## Oryza sativa MSBP2, Membrane steroid-binding protein 2

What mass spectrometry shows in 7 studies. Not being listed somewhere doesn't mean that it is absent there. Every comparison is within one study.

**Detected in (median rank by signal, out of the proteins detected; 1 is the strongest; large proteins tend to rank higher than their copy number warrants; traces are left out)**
- leaf: no. 1500 of 7500 (5 studies, 390 to 3100)
- seedling: no. 1500 of 4200 (1 study)
- shoot: no. 2000 of 4300 (1 study)
- shoot (Oryza sativa with Rhizoctonia solani): no. 2100 of 4300 (1 study)
- seed: no. 3000 of 6000 (1 study)